# XP_003483683.2 (glutathione reductase, mitochondrial) in Sus scrofa

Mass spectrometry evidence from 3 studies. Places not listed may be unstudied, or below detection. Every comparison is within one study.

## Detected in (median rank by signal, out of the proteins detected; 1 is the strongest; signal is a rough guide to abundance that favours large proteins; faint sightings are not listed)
* muscle satellite cells [no. 1200 of 2700 (1 study)]
* heart [no. 1100 of 1700 (1 study)]
* skeletal muscle [no. 1300 of 2100 (1 study)]

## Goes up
* differentiated vs proliferating, DMD, in satellite cells isolated from skeletal muscle of 3-day-old pigs and expanded in culture: 1.8x (n=4)